# FOCAD, Focadhesin, Bos taurus [A0A3Q1MN26]

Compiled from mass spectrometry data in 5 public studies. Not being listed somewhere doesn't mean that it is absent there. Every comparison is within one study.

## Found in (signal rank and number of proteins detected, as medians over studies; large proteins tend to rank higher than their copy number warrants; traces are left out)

* kidney; rank 1600 of 5200 (1 study)
* anterior pituitary; rank 1600 of 3800 (1 study)
* arcuate nucleus; rank 1800 of 4300 (1 study)
* MDBK cells; rank 2100 of 3100 (1 study)
* MDBK cells (Bos taurus with Caprine alphaherpesvirus 1); rank 2100 of 3100 (1 study)

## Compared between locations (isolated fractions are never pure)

* insoluble fraction of lens cortex fiber cells from bovine lenses; outer cortex region 1 vs outer cortex region 2: 1.9x higher (n=4)